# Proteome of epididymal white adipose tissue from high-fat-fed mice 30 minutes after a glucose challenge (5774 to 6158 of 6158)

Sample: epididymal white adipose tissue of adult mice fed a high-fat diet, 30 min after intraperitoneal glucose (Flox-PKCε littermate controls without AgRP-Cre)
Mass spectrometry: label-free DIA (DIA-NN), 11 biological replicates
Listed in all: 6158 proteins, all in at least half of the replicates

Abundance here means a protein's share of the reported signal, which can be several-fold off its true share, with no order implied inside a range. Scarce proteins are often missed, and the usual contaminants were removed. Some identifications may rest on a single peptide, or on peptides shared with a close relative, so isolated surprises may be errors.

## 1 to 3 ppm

| Gene | Protein id | Protein name |
| --- | --- | --- |
| 2310022A10Rik | 2310022A10Rik |  |
| Aar2 | Q9D2V5 | Protein AAR2 homolog |
| Abcc5 | Q9R1X5 | ATP-binding cassette sub-family C member 5 |
| Adcy6 | Q01341 | Adenylate cyclase type 6 |
| Adcy7 | P51829 | Adenylate cyclase type 7 |
| Adcy9 | P51830 | Adenylate cyclase type 9 |
| AI182371 | AI182371 | AI182371 protein |
| Akap11 | Akap11 |  |
| Akap8l | Q9R0L7 | A-kinase anchor protein 8-like |
| Albfm1 | Albfm1 |  |
| Alg3 | Q8K2A8 | Dol-P-Man:Man(5)GlcNAc(2)-PP-Dol alpha-1,3-mannosyltransferase |
| Alox5 | P48999 | Polyunsaturated fatty acid 5-lipoxygenase |
| Ankrd46 | Q8BTZ5 | Ankyrin repeat domain-containing protein 46 |
| Anln | Q8K298 | Anillin |
| Ap4b1 | Q9WV76 | AP-4 complex subunit beta-1 |
| Ap4e1 | Q80V94 | AP-4 complex subunit epsilon-1 |
| Apc | Q61315 | Adenomatous polyposis coli protein |
| Arhgap21 | Q6DFV3 | Rho GTPase-activating protein 21 |
| Arhgef18 | Q6P9R4 | Rho guanine nucleotide exchange factor 18 |
| Arid2 | E9Q7E2 | AT-rich interactive domain-containing protein 2 |
| Arl13b | Q640N2 | ADP-ribosylation factor-like protein 13B |
| Arl2bp | Q9D385 | ADP-ribosylation factor-like protein 2-binding protein |
| Arrb2 | Q91YI4 | Beta-arrestin-2 |
| Arsk | Q9D2L1 | Arylsulfatase K |
| Arvcf | P98203 | Splicing regulator ARVCF |
| Atg14 | Q8CDJ3 | Beclin 1-associated autophagy-related key regulator |
| Atg4c | Q811C2 | Cysteine protease ATG4C |
| Atraid | Q6PGD0 | All-trans retinoic acid-induced differentiation factor |
| Aven | Q9D9K3 | Cell death regulator Aven |
| B4galnt1 | Q09200 | Beta-1,4 N-acetylgalactosaminyltransferase 1 |
| B4galt3 | Q91YY2 | Beta-1,4-galactosyltransferase 3 |
| Banp | Q8VBU8 | Protein BANP |
| Bcs1l | Q9CZP5 | Mitochondrial chaperone BCS1 |
| Bdp1 | Q571C7 | Transcription factor TFIIIB component B'' homolog |
| Bend3 | Q6PAL0 | BEN domain-containing protein 3 |
| C2cd2 | E9Q3C1 | C2 domain-containing protein 2 |
| C2cd2l | Q80X80 | Phospholipid transfer protein C2CD2L |
| Cadps | Q80TJ1 | Calcium-dependent secretion activator 1 |
| Camsap2 | Q8C1B1 | Calmodulin-regulated spectrin-associated protein 2 |
| Card10 | P58660 | Caspase recruitment domain-containing protein 10 |
| Cbll1 | Q9JIY2 | E3 ubiquitin-protein ligase Hakai |
| Ccdc28a | Ccdc28a |  |
| Ccdc88b | Q4QRL3 | Coiled-coil domain-containing protein 88B |
| Celf1 | P28659 | CUGBP Elav-like family member 1 |
| Cep78 | Q6IRU7 | Centrosomal protein of 78 kDa |
| Cerk | Q8K4Q7 | Ceramide kinase |
| Cgrrf1 | Q8BMJ7 | Cell growth regulator with RING finger domain protein 1 |
| Clec14a | Q8VCP9 | C-type lectin domain family 14 member A |
| Coro2a | Q8C0P5 | Coronin-2A |
| Cpe | Q00493 | Carboxypeptidase E |
| Cript | O70333 | Cysteine-rich PDZ-binding protein |
| Crocc | Q8CJ40 | Rootletin |
| Crybg3 | Q80W49 | Beta/gamma crystallin domain-containing protein 3 |
| Cul7 | Q8VE73 | Cullin-7 |
| Cyfip2 | Q5SQX6 | Cytoplasmic FMR1-interacting protein 2 |
| Cyld | Q80TQ2 | Ubiquitin carboxyl-terminal hydrolase CYLD |
| Cyp4f3 | Q99N16 | Cytochrome P450 4F3 |
| D8Ertd738e | Q8R1F0 | Leydig cell tumor 10 kDa protein homolog |
| Dchs1 | E9PVD3 | Protocadherin-16 |
| Dcun1d5 | Q9CXV9 | DCN1-like protein 5 |
| Ddx11 | Q6AXC6 | ATP-dependent DNA helicase DDX11 |
| Ddx24 | Q9ESV0 | ATP-dependent RNA helicase DDX24 |
| Dimt1 | Q9D0D4 | Dimethyladenosine transferase |
| Dmap1 | Q9JI44 | DNA methyltransferase 1-associated protein 1 |
| Dmxl2 | Q8BPN8 | DmX-like protein 2 |
| Dnmt3a | O88508 | DNA (cytosine-5)-methyltransferase 3A |
| Dnttip2 | Q8R2M2 | Deoxynucleotidyltransferase terminal-interacting protein 2 |
| Dock6 | Q8VDR9 | Dedicator of cytokinesis protein 6 |
| Dph1 | Q5NCQ5 | 2-(3-amino-3-carboxypropyl)histidine synthase subunit 1 |
| Dse | Q8BLI4 | Dermatan-sulfate epimerase |
| Dtnb | O70585 | Dystrobrevin beta |
| Ehmt1 | Q5DW34 | Histone-lysine N-methyltransferase EHMT1 |
| Eif1b | Q9CXU9 | Eukaryotic translation initiation factor 1b |
| Eif2ak4 | Q9QZ05 | eIF-2-alpha kinase GCN2 |
| Elovl1 | Q9JLJ5 | Very long chain fatty acid elongase 1 |
| Ep300 | B2RWS6 | Histone acetyltransferase p300 |
| Ep400 | Q8CHI8 | E1A-binding protein p400 |
| Ercc4 | Q9QZD4 | DNA repair endonuclease XPF |
| Ercc5 | P35689 | DNA excision repair protein ERCC-5 |
| Fads2 | Q9Z0R9 | Acyl-CoA 6-desaturase |
| Fam219a | Q9D772 | Protein FAM219A |
| Fam76a | Q922G2 | Protein FAM76A |
| Fbxo30 | Q8BJL1 | F-box only protein 30 |
| Fbxo45 | Q8K3B1 | F-box/SPRY domain-containing protein 1 |
| Fem1b | Q9Z2G0 | Protein fem-1 homolog B |
| Fes | P16879 | Tyrosine-protein kinase Fes/Fps |
| Fgfr1 | P16092 | Fibroblast growth factor receptor 1 |
| Fhip2b | Q80YR2 | FHF complex subunit HOOK-interacting protein 2B |
| Fmnl2 | A2APV2 | Formin-like protein 2 |
| Frmd4a | Q8BIE6 | FERM domain-containing protein 4A |
| GaskbB | GaskbB |  |
| Gatad2a | Q8CHY6 | Transcriptional repressor p66 alpha |
| Gba2 | Q69ZF3 | Non-lysosomal glucosylceramidase |
| Gbp6 | A0A0G2JDV3 | Guanylate-binding protein 6 |
| Gja10 | Q9WUS4 | Gap junction alpha-10 protein |
| Gm12250 | Q0GUM3 | Interferon-gamma-inducible GTPase 10 |
| Gm56451 | Gm56451 | Predicted gene, 56451 |
| Gna14 | P30677 | Guanine nucleotide-binding protein subunit alpha-14 |
| Golm1 | Q91XA2 | Golgi membrane protein 1 |
| Gpr157 | Q8C206 | G-protein coupled receptor 157 |
| Hace1 | Q3U0D9 | E3 ubiquitin-protein ligase HACE1 |
| Haus6 | Haus6 |  |
| Hdac6 | Q9Z2V5 | Protein deacetylase HDAC6 |
| Heatr1 | Heatr1 |  |
| Herpud1 | Q9JJK5 | Homocysteine-responsive endoplasmic reticulum-resident ubiquitin-like domain member 1 protein |
| Hnrnpa3 | Q8BG05 | Heterogeneous nuclear ribonucleoprotein A3 |
| Idnk | Q8R0J8 | Probable gluconokinase |
| Ifit3 | Q64345 | Interferon-induced protein with tetratricopeptide repeats 3 |
| Ift20 | Q61025 | Intraflagellar transport protein 20 homolog |
| Ighv2-9-1 | Ighv2-9-1 |  |
| Ighv5-16 | Ighv5-16 |  |
| Igkv1-99 | Igkv1-99 |  |
| Ikbke | Q9R0T8 | Inhibitor of nuclear factor kappa-B kinase subunit epsilon |
| Ints14 | Q8R3P6 | Integrator complex subunit 14 |
| Itgb4 | A2A863 | Integrin beta-4 |
| Jsrp1 | Q3MI48 | Junctional sarcoplasmic reticulum protein 1 |
| Kctd7 | Q8BJK1 | BTB/POZ domain-containing protein KCTD7 |
| Kdr | P35918 | Vascular endothelial growth factor receptor 2 |
| Khdrbs3 | Q9R226 | KH domain-containing, RNA-binding, signal transduction-associated protein 3 |
| Kti12 | Q9D1R2 | Protein KTI12 homolog |
| Larp1b | Larp1b |  |
| Ldaf1 | Q922Z1 | Lipid droplet assembly factor 1 |
| Ldlrap1 | Q8C142 | Low density lipoprotein receptor adapter protein 1 |
| Lipt2 | Q9D009 | Octanoyl-[acyl-carrier-protein]:protein N-octanoyltransferase LIPT2, mitochondrial |
| Lrp6 | O88572 | Low-density lipoprotein receptor-related protein 6 |
| Lrrc41 | Q8K1C9 | Leucine-rich repeat-containing protein 41 |
| Lrrc8c | Q8R502 | Volume-regulated anion channel subunit LRRC8C |
| Lrrc8d | Q8BGR2 | Volume-regulated anion channel subunit LRRC8D |
| Ltbp1 | Q8CG19 | Latent-transforming growth factor beta-binding protein 1 |
| Lyar | Q08288 | Cell growth-regulating nucleolar protein |
| Mad1l1 | Q9WTX8 | Mitotic spindle assembly checkpoint protein MAD1 |
| Map3k6 | Q9WTR2 | Mitogen-activated protein kinase kinase kinase 6 |
| Map3k7 | Q62073 | Mitogen-activated protein kinase kinase kinase 7 |
| Map3k9 | Q3U1V8 | Mitogen-activated protein kinase kinase kinase 9 |
| Mapk7 | Q9WVS8 | Mitogen-activated protein kinase 7 |
| Mast3 | Q3U214 | Microtubule-associated serine/threonine-protein kinase 3 |
| Mettl13 | Q91YR5 | eEF1A lysine and N-terminal methyltransferase |
| Mfn1 | Q811U4 | Mitofusin-1 |
| Mical2 | Q8BML1 | [F-actin]-monooxygenase MICAL2 |
| Mrpl21 | Q9D1N9 | Large ribosomal subunit protein bL21m |
| Mrpl24 | Q9CQ06 | Large ribosomal subunit protein uL24m |
| Msh2 | P43247 | DNA mismatch repair protein Msh2 |
| Mta1 | Q8K4B0 | Metastasis-associated protein MTA1 |
| Mtfr1l | Q9CWE0 | Mitochondrial fission regulator 1-like |
| Naa60 | Q9DBU2 | N-alpha-acetyltransferase 60 |
| Nat10 | Q8K224 | RNA cytidine acetyltransferase |
| Ncapg2 | Q6DFV1 | Condensin-2 complex subunit G2 |
| Ndc1 | Q8VCB1 | Nucleoporin NDC1 |
| Nfkbia | Q9Z1E3 | NF-kappa-B inhibitor alpha |
| Nfkbie | O54910 | NF-kappa-B inhibitor epsilon |
| Nfx1 | B1AY10 | Transcriptional repressor NF-X1 |
| Nipbl | Q6KCD5 | Nipped-B-like protein |
| Nmnat1 | Q9EPA7 | Nicotinamide/nicotinic acid mononucleotide adenylyltransferase 1 |
| Noc4l | Q8BHY2 | Nucleolar complex protein 4 homolog |
| Noct | O35710 | Nocturnin |
| Nol11 | Q8BJW5 | Nucleolar protein 11 |
| Nom1 | Q3UFM5 | Nucleolar MIF4G domain-containing protein 1 |
| Notch3 | Q61982 | Neurogenic locus notch homolog protein 3 |
| Nr2c2 | P49117 | Nuclear receptor subfamily 2 group C member 2 |
| Nrde2 | Q80XC6 | Nuclear exosome regulator NRDE2 |
| Nsd1 | O88491 | Histone-lysine N-methyltransferase, H3 lysine-36 specific |
| Nt5e | Q61503 | 5'-nucleotidase |
| Nup210 | Q9QY81 | Nuclear pore membrane glycoprotein 210 |
| Oasl1 | Q8VI94 | 2'-5'-oligoadenylate synthase-like protein 1 |
| Ogfod1 | Q3U0K8 | Prolyl 3-hydroxylase OGFOD1 |
| Oxtr | P97926 | Oxytocin receptor |
| Parg | O88622 | Poly(ADP-ribose) glycohydrolase |
| Parn | Q8VDG3 | Poly(A)-specific ribonuclease PARN |
| Paxbp1 | P58501 | PAX3- and PAX7-binding protein 1 |
| Pcbp3 | P57722 | Poly(rC)-binding protein 3 |
| Pcid2 | Q8BFV2 | PCI domain-containing protein 2 |
| Pcmtd2 | Q8BHD8 | Protein-L-isoaspartate O-methyltransferase domain-containing protein 2 |
| Pdcd11 | Q6NS46 | Protein RRP5 homolog |
| Pde4dip | Q80YT7 | Myomegalin |
| Pdpn | Q62011 | Podoplanin |
| Pdzd2 | Pdzd2 |  |
| Peg3 | Q3URU2 | Paternally-expressed gene 3 protein |
| Pex26 | Q8BGI5 | Peroxisome assembly protein 26 |
| Pfkfb1 | P70266 | 6-phosphofructo-2-kinase/fructose-2,6-bisphosphatase 1 |
| Pgam2 | O70250 | Phosphoglycerate mutase 2 |
| Phf11 | A6H5X4 | PHD finger protein 11 |
| Phkg1 | P07934 | Phosphorylase b kinase gamma catalytic chain, skeletal muscle/heart isoform |
| Phospho1 | Q8R2H9 | Phosphoethanolamine/phosphocholine phosphatase |
| Pign | Q9R1S3 | GPI ethanolamine phosphate transferase 1 |
| Plekhg5 | Q66T02 | Pleckstrin homology domain-containing family G member 5 |
| Plekho1 | Q9JIY0 | Pleckstrin homology domain-containing family O member 1 |
| Plin5 | Q8BVZ1 | Perilipin-5 |
| Pnkd | Q69ZP3 | Probable thioesterase PNKD |
| Pnliprp1 | Q5BKQ4 | Inactive pancreatic lipase-related protein 1 |
| Pno1 | Q9CPS7 | RNA-binding protein PNO1 |
| Polrmt | Q8BKF1 | DNA-directed RNA polymerase, mitochondrial |
| Pomk | Q3TUA9 | Protein O-mannose kinase |
| Ppp1r10 | Q80W00 | Serine/threonine-protein phosphatase 1 regulatory subunit 10 |
| Ppp2cb | P62715 | Serine/threonine-protein phosphatase 2A catalytic subunit beta isoform |
| Ppp3cc | P48455 | Serine/threonine-protein phosphatase 2B catalytic subunit gamma isoform |
| Prorp | Q8JZY4 | Mitochondrial ribonuclease P catalytic subunit |
| Ptpn2 | Q06180 | Tyrosine-protein phosphatase non-receptor type 2 |
| R3hcc1 | Q8BSI6 | R3H and coiled-coil domain-containing protein 1 |
| R3hcc1l | Q8BJM3 | Coiled-coil domain-containing protein R3HCC1L |
| Rb1cc1 | Q9ESK9 | RB1-inducible coiled-coil protein 1 |
| Rbm27 | Q5SFM8 | RNA-binding protein 27 |
| Rdh10 | Q8VCH7 | Retinol dehydrogenase 10 |
| Reps2 | Q80XA6 | RalBP1-associated Eps domain-containing protein 2 |
| Rgs3 | Q9DC04 | Regulator of G-protein signaling 3 |
| Rhbdf2 | Q80WQ6 | Inactive rhomboid protein 2 |
| Rhpn2 | Q8BWR8 | Rhophilin-2 |
| Rilp | Q5ND29 | Rab-interacting lysosomal protein |
| Rmnd1 | Q8CI78 | Required for meiotic nuclear division protein 1 homolog |
| Rnf20 | Q5DTM8 | E3 ubiquitin-protein ligase BRE1A |
| Rnf31 | Q924T7 | E3 ubiquitin-protein ligase RNF31 |
| Rpf2 | Q9JJ80 | Ribosome production factor 2 homolog |
| Rpp14 | Q9CQH8 | Ribonuclease P protein subunit p14 |
| Rpp30 | O88796 | Ribonuclease P protein subunit p30 |
| Rpusd2 | Q149F1 | Pseudouridylate synthase RPUSD2 |
| Rrp12 | Q6P5B0 | RRP12-like protein |
| Rrp7a | Q9D1C9 | Ribosomal RNA-processing protein 7 homolog A |
| Rtn1 | Q8K0T0 | Reticulon-1 |
| Samd4a | Q8CBY1 | Protein Smaug homolog 1 |
| Scaf11 | Scaf11 |  |
| Scaf8 | Q6DID3 | SR-related and CTD-associated factor 8 |
| Sdhaf1 | Q3U276 | Succinate dehydrogenase assembly factor 1, mitochondrial |
| Sesn2 | P58043 | Sestrin-2 |
| Sfr1 | Q8BP27 | Swi5-dependent recombination DNA repair protein 1 homolog |
| Sh3bp4 | Q921I6 | SH3 domain-binding protein 4 |
| Sh3bp5l | Q99LH9 | SH3 domain-binding protein 5-like |
| Shroom4 | Q1W617 | Protein Shroom4 |
| Sidt2 | Q8CIF6 | SID1 transmembrane family member 2 |
| Slc11a2 | P49282 | Natural resistance-associated macrophage protein 2 |
| Slc12a2 | P55012 | Solute carrier family 12 member 2 |
| Slc23a2 | Q9EPR4 | Solute carrier family 23 member 2 |
| Slc25a23 | Q6GQS1 | Mitochondrial adenyl nucleotide antiporter SLC25A23 |
| Slc25a25 | A2ASZ8 | Mitochondrial adenyl nucleotide antiporter SLC25A25 |
| Slc25a40 | Q8BGP6 | Mitochondrial glutathione transporter SLC25A40 |
| Slc39a10 | Q6P5F6 | Zinc transporter ZIP10 |
| Slc43a2 | Q8CGA3 | Large neutral amino acids transporter small subunit 4 |
| Slc7a6 | Q8BGK6 | Y+L amino acid transporter 2 |
| Smarcad1 | Q04692 | SWI/SNF-related matrix-associated actin-dependent regulator of chromatin subfamily A containing DEAD/H box 1 |
| Smndc1 | Q8BGT7 | Survival of motor neuron-related-splicing factor 30 |
| Snx14 | Q8BHY8 | Sorting nexin-14 |
| Snx24 | Q9CRB0 | Sorting nexin-24 |
| Spast | Q9QYY8 | Spastin |
| Sphkap | Q6NSW3 | A-kinase anchor protein SPHKAP |
| Spi1 | P17433 | Transcription factor PU.1 |
| Spout1 | Q3UHX9 | 28S rRNA (uridine-N(3))-methyltransferase |
| Stbd1 | Q8C7E7 | Starch-binding domain-containing protein 1 |
| Steep1 | Q8VDP2 | STING ER exit protein |
| Stx11 | Q9D3G5 | Syntaxin-11 |
| Stxbp5 | Q8K400 | Syntaxin-binding protein 5 |
| Stxbp6 | Q8R3T5 | Syntaxin-binding protein 6 |
| Syn1 | O88935 | Synapsin-1 |
| Synrg | Q5SV85 | Synergin gamma |
| Sytl4 | Q9R0Q1 | Synaptotagmin-like protein 4 |
| Tab1 | Q8CF89 | TGF-beta-activated kinase 1 and MAP3K7-binding protein 1 |
| Taf5 | Q8C092 | Transcription initiation factor TFIID subunit 5 |
| Taf7 | Q9R1C0 | Transcription initiation factor TFIID subunit 7 |
| Tbc1d23 | Q8K0F1 | TBC1 domain family member 23 |
| Tbc1d7 | Q9D0K0 | TBC1 domain family member 7 |
| Tbl3 | Q8C4J7 | Transducin beta-like protein 3 |
| Terf2 | O35144 | Telomeric repeat-binding factor 2 |
| Tgfb3 | P17125 | Transforming growth factor beta-3 proprotein |
| Thbs2 | Q03350 | Thrombospondin-2 |
| Tie1 | Q06806 | Tyrosine-protein kinase receptor Tie-1 |
| Tmco3 | Q8BH01 | Transmembrane and coiled-coil domain-containing protein 3 |
| Tmem176b | Q9R1Q6 | Transmembrane protein 176B |
| Tmem209 | Q8BRG8 | Transmembrane protein 209 |
| Tnfrsf1a | P25118 | Tumor necrosis factor receptor superfamily member 1A |
| Toe1 | Q9D2E2 | Target of EGR1 protein 1 |
| Tpgs1 | Q99MS8 | Tubulin polyglutamylase complex subunit 1 |
| Tpst1 | O70281 | Protein-tyrosine sulfotransferase 1 |
| Traf2 | P39429 | TNF receptor-associated factor 2 |
| Traf6 | P70196 | TNF receptor-associated factor 6 |
| Trmt6 | Q8CE96 | tRNA (adenine(58)-N(1))-methyltransferase non-catalytic subunit TRM6 |
| Tspan31 | Q9CQ88 | Tetraspanin-31 |
| Ttn | A2ASS6 | Titin |
| Ttyh2 | Q3TH73 | Protein tweety homolog 2 |
| Tubgcp3 | P58854 | Gamma-tubulin complex component 3 |
| Tubgcp6 | G5E8P0 | Gamma-tubulin complex component 6 |
| Tusc1 | Q673H1 | Tumor suppressor candidate gene 1 protein homolog |
| Tut4 | B2RX14 | Terminal uridylyltransferase 4 |
| Ulk3 | Q3U3Q1 | Serine/threonine-protein kinase ULK3 |
| Usp38 | Q8BW70 | Ubiquitin carboxyl-terminal hydrolase 38 |
| Wiz | O88286 | Protein Wiz |
| Wwp1 | Q8BZZ3 | NEDD4-like E3 ubiquitin-protein ligase WWP1 |
| Xpc | P51612 | DNA repair protein complementing XP-C cells homolog |
| Yae1d1 | Yae1d1 |  |
| Ybx2 | Q9Z2C8 | Y-box-binding protein 2 |
| Zcrb1 | Q9CZ96 | Zinc finger CCHC-type and RNA-binding motif-containing protein 1 |
| Zdhhc21 | Q9D270 | Palmitoyltransferase ZDHHC21 |
| Zfand2a | Q9JII7 | AN1-type zinc finger protein 2A |
| Zfp358 | Zfp358 |  |
| Zmiz2 | Q8CIE2 | Zinc finger MIZ domain-containing protein 2 |
| Znf280c | Q6P3Y5 | Zinc finger protein 280C |
| Znf771 | Q8BJ90 | Zinc finger protein 771 |

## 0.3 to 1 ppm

| Gene | Accession | Protein |
| --- | --- | --- |
| Abcb11 | Q9QY30 | Bile salt export pump |
| Abhd17b | Q7M759 | Alpha/beta hydrolase domain-containing protein 17B |
| Amot | Q8VHG2 | Angiomotin |
| Arhgap39 | P59281 | Rho GTPase-activating protein 39 |
| Arhgef37 | A1IGU4 | Rho guanine nucleotide exchange factor 37 |
| Asxl2 | Q8BZ32 | Putative Polycomb group protein ASXL2 |
| Bcl2l11 | O54918 | Bcl-2-like protein 11 |
| Brd1 | G5E8P1 | Bromodomain-containing protein 1 |
| Ccnd1 | P25322 | G1/S-specific cyclin-D1 |
| Cdr2l | A2A6T1 | Cerebellar degeneration-related protein 2-like |
| Chd5 | A2A8L1 | Chromodomain-helicase-DNA-binding protein 5 |
| Cnksr3 | Q8BMA3 | Connector enhancer of kinase suppressor of ras 3 |
| Cpeb2 | Q812E0 | Cytoplasmic polyadenylation element-binding protein 2 |
| Cul9 | Q80TT8 | Cullin-9 |
| Ddx55 | Q6ZPL9 | ATP-dependent RNA helicase DDX55 |
| Dip2c | Dip2c |  |
| Dock10 | Q8BZN6 | Dedicator of cytokinesis protein 10 |
| Dvl3 | Q61062 | Segment polarity protein dishevelled homolog DVL-3 |
| Eapp | Q5BU09 | E2F-associated phosphoprotein |
| Emg1 | O35130 | Ribosomal RNA small subunit methyltransferase NEP1 |
| Enpp6 | Q8BGN3 | Glycerophosphocholine cholinephosphodiesterase ENPP6 |
| Epb41l5 | Q8BGS1 | Band 4.1-like protein 5 |
| Fam76b | Q80XP8 | Protein FAM76B |
| Gpatch2 | Q7TQC7 | G patch domain-containing protein 2 |
| Gpbp1 | Q6NXH3 | Vasculin |
| Gpkow | Q56A08 | G-patch domain and KOW motifs-containing protein |
| Inpp5f | Q8CDA1 | Phosphatidylinositide phosphatase SAC2 |
| Ints8 | Q80V86 | Integrator complex subunit 8 |
| Irf7 | P70434 | Interferon regulatory factor 7 |
| Jak3 | Q62137 | Tyrosine-protein kinase JAK3 |
| Lck | P06240 | Proto-oncogene tyrosine-protein kinase LCK |
| Leprot | O89013 | Leptin receptor gene-related protein |
| Matk | P41242 | Megakaryocyte-associated tyrosine-protein kinase |
| Mcm3ap | Q9WUU9 | Germinal-center associated nuclear protein |
| Med22 | Q62276 | Mediator of RNA polymerase II transcription subunit 22 |
| Med29 | Q9DB91 | Mediator of RNA polymerase II transcription subunit 29 |
| Megf8 | P60882 | Multiple epidermal growth factor-like domains protein 8 |
| Men1 | O88559 | Menin |
| Mical3 | Q8CJ19 | [F-actin]-monooxygenase MICAL3 |
| Mki67 | E9PVX6 | Proliferation marker protein Ki-67 |
| Mlf1 | Q9QWV4 | Myeloid leukemia factor 1 |
| Naa16 | Q9DBB4 | N-alpha-acetyltransferase 16, NatA auxiliary subunit |
| Ncbp3 | Q8BZR9 | Nuclear cap-binding protein subunit 3 |
| Net1 | Q9Z206 | Neuroepithelial cell-transforming gene 1 protein |
| Nfrkb | Q6PIJ4 | Nuclear factor related to kappa-B-binding protein |
| Nme4 | Q9WV84 | Nucleoside diphosphate kinase, mitochondrial |
| Nrip1 | Q8CBD1 | Nuclear receptor-interacting protein 1 |
| Nt5dc2 | Nt5dc2 |  |
| Nuf2 | Q99P69 | Kinetochore protein Nuf2 |
| Ormdl2 | Q9CQZ0 | ORM1-like protein 2 |
| Parvg | Q9ERD8 | Gamma-parvin |
| Plekha1 | Q8BUL6 | Pleckstrin homology domain-containing family A member 1 |
| Ppm1m | Q8BU27 | Protein phosphatase 1M |
| Ppp1r13b | Q62415 | Apoptosis-stimulating of p53 protein 1 |
| Radil | Q69Z89 | Ras-associating and dilute domain-containing protein |
| Rbm26 | Q6NZN0 | RNA-binding protein 26 |
| Rfc1 | P35601 | Replication factor C subunit 1 |
| Rfc3 | Q8R323 | Replication factor C subunit 3 |
| Rin3 | P59729 | Ras and Rab interactor 3 |
| Saa3 | P04918 | Serum amyloid A-3 protein |
| Samd4b | Q80XS6 | Protein Smaug homolog 2 |
| Sap130 | Q8BIH0 | Histone deacetylase complex subunit SAP130 |
| Setd2 | E9Q5F9 | Histone-lysine N-methyltransferase SETD2 |
| Setx | A2AKX3 | Probable helicase senataxin |
| Sh2d4a | Q9D7V1 | SH2 domain-containing protein 4A |
| Slc16a7 | O70451 | Monocarboxylate transporter 2 |
| Slc2a6 | Q3UDF0 | Solute carrier family 2, facilitated glucose transporter member 6 |
| Slc4a10 | Q5DTL9 | Sodium-driven chloride bicarbonate exchanger |
| Slc4a8 | Q8JZR6 | Electroneutral sodium bicarbonate exchanger 1 |
| Soga1 | Soga1 |  |
| Sp2 | Q9D2H6 | Transcription factor Sp2 |
| Spen | Q62504 | Msx2-interacting protein |
| Spryd3 | Spryd3 |  |
| Tnks | Q6PFX9 | Poly [ADP-ribose] polymerase tankyrase-1 |
| Tti2 | Q8BGV4 | TELO2-interacting protein 2 |
| Ugt3a2 | Q8JZZ0 | UDP-glucuronosyltransferase 3A2 |
| Usp22 | Q5DU02 | Ubiquitin carboxyl-terminal hydrolase 22 |
| Utp20 | Q5XG71 | Small subunit processome component 20 homolog |
| Vps13b | Q80TY5 | Intermembrane lipid transfer protein VPS13B |
| Wwp2 | Q9DBH0 | NEDD4-like E3 ubiquitin-protein ligase WWP2 |
| Xpo6 | Q924Z6 | Exportin-6 |
| Zbtb1 | Q91VL9 | Zinc finger and BTB domain-containing protein 1 |

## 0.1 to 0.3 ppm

| Gene | Accession | Name |
| --- | --- | --- |
| Adat1 | Q9JHI2 | tRNA-specific adenosine deaminase 1 |
| Esr1 | P19785 | Estrogen receptor |
| Fam118a | Q91YN1 | Protein FAM118A |
| Ints6 | Q6PCM2 | Integrator complex subunit 6 |
| Lnx2 | Q91XL2 | Ligand of Numb protein X 2 |
| Ly6h | Q9WUC3 | Lymphocyte antigen 6H |
| Mtpap | Q9D0D3 | Poly(A) RNA polymerase, mitochondrial |
| Myo5b | P21271 | Unconventional myosin-Vb |
| Pet100 | P0DJE0 | Protein PET100 homolog, mitochondrial |
| Slc20a2 | Q80UP8 | Sodium-dependent phosphate transporter 2 |